cyoA (Cytochrome bo(3) ubiquinol oxidase subunit 2), Escherichia coli [P0ABJ1]

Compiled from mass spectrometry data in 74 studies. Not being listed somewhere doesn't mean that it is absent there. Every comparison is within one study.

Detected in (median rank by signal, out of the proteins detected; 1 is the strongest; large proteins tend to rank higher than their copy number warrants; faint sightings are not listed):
- biofilm — rank 240 of 2100 (2 studies, 220 to 260)
- cultured cells — rank 380 of 1700 (61 studies, middle half 240 to 540)
- cultured cells (Escherichia coli with Piromyces finnis) — rank 500 of 1600 (1 study)
- cultured cells (Escherichia coli with Escherichia phage hildybeyeler) — rank 720 of 2400 (1 study)
- cultured cells (Escherichia coli with Eggerthella lenta) — rank 660 of 1300 (1 study)
- cultured cells (Escherichia coli with Escherichia virus T7) — rank 1000 of 2700 (1 study)
- adhered cells — rank 650 of 950 (1 study)

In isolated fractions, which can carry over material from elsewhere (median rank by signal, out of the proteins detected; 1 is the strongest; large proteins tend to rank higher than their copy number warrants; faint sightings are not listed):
- cultured cells, outer membrane — rank 10 of 400 (1 study)
- cultured cells, membrane vesicles, gradient fraction 5 — rank 46 of 2000 (1 study)
- cultured cells, membrane vesicles, gradient fraction 4 — rank 51 of 2000 (1 study)
- cultured cells, membrane vesicles, gradient fraction 6 — rank 55 of 2000 (1 study)
- cultured cells, membrane vesicles, gradient fraction 3 — rank 57 of 1600 (1 study)
- cultured cells, membrane vesicles, gradient fraction 7 — rank 73 of 2000 (1 study)
- cultured cells, inclusion bodies — rank 66 of 1100 (1 study)
- cultured cells, membranes — rank 110 of 1600 (2 studies, 58 to 160)
- cultured cells, 50S ribosomal particles — rank 95 of 860 (1 study)
- cultured cells, membrane vesicles, gradient fraction 8 — rank 170 of 2000 (1 study)
- cultured cells, 40S particles — rank 130 of 1000 (1 study)
- cultured cells, Tris/Triton X-100-soluble fraction — rank 120 of 820 (1 study)
- cultured cells, Tris/SDS-soluble fraction — rank 130 of 650 (1 study)
- cultured cells, 30S ribosomal particles — rank 180 of 1000 (1 study)
- cultured cells, 20S particles — rank 270 of 1100 (1 study)
- cultured cells, insoluble fraction — rank 360 of 2000 (2 studies, 180 to 550)
- cultured cells, soluble high molecular weight fraction — rank 420 of 1800 (1 study)
- cultured cells, protein aggregates — rank 530 of 2400 (1 study)

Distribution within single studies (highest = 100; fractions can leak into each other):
- fractions of cultured cells: membrane vesicles, gradient fraction 4 100, membrane vesicles, gradient fraction 5 85, membrane vesicles, gradient fraction 3 85, membrane vesicles, gradient fraction 6 69, down to membrane vesicles 32
- fractions of cultured cells: Tris/Triton X-100-soluble fraction 100, Tris/SDS-soluble fraction 74

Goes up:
- dnaKJ deletion vs wild type, in Escherichia coli MG1655 cells grown in LB: 2.3-fold (n=2)
- dnaKJ and lon deletion vs wild type, in Escherichia coli MG1655 cells grown in LB: 1.8-fold (n=2)
- fur ryhB double deletion vs wild type, aerobic growth, in uropathogenic Escherichia coli CFT073 cells grown in MOPS glucose minimal medium: 4.2-fold (n=3)
- aerobic vs anaerobic growth, wild type, in uropathogenic Escherichia coli CFT073 cells grown in MOPS glucose minimal medium: 1.9-fold (n=3)
- aerobic vs anaerobic growth, wild type, in Escherichia coli K-12 MG1655 cells grown in MOPS glucose minimal medium: 4.6-fold (n=3)
- exponential phase vs lag phase, in Escherichia coli K-12 DH5α cells grown in M9LB medium: 1.5-fold (n=3)
- mnmA deletion vs wild type, in Escherichia coli BW25113 cells grown anaerobically in LB with nitrate: 1.9-fold (n=3)
- 2,2'-dipyridyl (iron chelation) vs no chelator, in tusA deletion, in Escherichia coli BW25113 cells grown anaerobically in LB with nitrate: 1.8-fold (n=3)
- K4M-derived strains (cnFDH) vs K4e parent (psFDH), during mevalonate production, in formatotrophic engineered Escherichia coli strains carrying a mevalonate pathway plasmid, grown on formate and glucose: 2-fold (n=4)
- K4M* strain vs K4e parental strain, during mevalonate production, in engineered formatotrophic Escherichia coli K4 strains carrying the mevalonate pathway plasmid: 1.7-fold (n=4)
- evolved K4Me1 vs K4e parental strain, during mevalonate production, in engineered formatotrophic Escherichia coli K4 strains carrying the mevalonate pathway plasmid: 2-fold (n=4)
- evolved K4Me2 vs K4e parental strain, during mevalonate production, in engineered formatotrophic Escherichia coli K4 strains carrying the mevalonate pathway plasmid: 2.4-fold (n=4)
- K4M* strain vs K4e parental strain, in engineered formatotrophic Escherichia coli K4 strains: 1.9-fold (n=3); this study has 2 more such comparisons
- glucose plus casamino acids vs glucose only, wild type, in Escherichia coli BW25113 cells grown in M9 minimal medium: 1.5-fold (n=3)
- glucose plus casamino acids vs glucose only, strain LY177, in Escherichia coli cells grown in M9 minimal medium: 2-fold (n=3)
- lyophilized vs flash-frozen cell pellets before bead-beating, in cultured Escherichia coli K-12 MG1655 cells grown in LB broth: 3.2-fold (n=5)

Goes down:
- early stationary phase vs exponential phase, in Escherichia coli K-12 DH5α cells grown in M9LB medium: 2.2-fold (n=3)
- early stationary phase vs exponential phase, in OOPS interphase (protein-RNA adducts) from UV-cross-linked Escherichia coli K-12 DH5α cells grown in M9LB medium: 2.8-fold (n=3)
- nitroxoline-resistant mutant M1 vs wild type, in Escherichia coli ATCC 25922 grown to early stationary phase in Mueller-Hinton broth: 3.8-fold (n=4)
- nitroxoline-resistant mutant M7 vs wild type, in Escherichia coli ATCC 25922 grown to early stationary phase in Mueller-Hinton broth: 2.5-fold (n=4)
- nitroxoline-resistant mutant M10 vs wild type, in Escherichia coli ATCC 25922 grown to early stationary phase in Mueller-Hinton broth: 1.6-fold (n=4)
- tusA deletion vs wild type, in Escherichia coli BW25113 cells grown anaerobically in LB with nitrate: 1.6-fold (n=3)
- strain LY177 vs strain BW25113, both in glucose, in Escherichia coli cells grown in M9 minimal medium: 2-fold (n=3)
- Resc4 expression vs natural metC expression, in soluble fraction of E. coli delta metC cells grown in minimal medium to stationary phase: 1.6-fold (n=3)

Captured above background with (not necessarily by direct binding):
- SecY-SPA pull-down vs control pull-down, in anti-FLAG pull-downs of peptidisc-reconstituted membrane proteome from Escherichia coli K-12 cells: 2.7-fold (n=3)

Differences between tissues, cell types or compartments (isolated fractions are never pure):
- Tris/Triton X-100-soluble fraction vs Tris-soluble fraction, in Escherichia coli K-12 MG1655 cells grown in LB to early stationary phase: quantified only in Triton-soluble (n=3)
- Tris/SDS-soluble fraction vs Tris-soluble fraction, in Escherichia coli K-12 MG1655 cells grown in LB to early stationary phase: quantified only in SDS-soluble (n=3)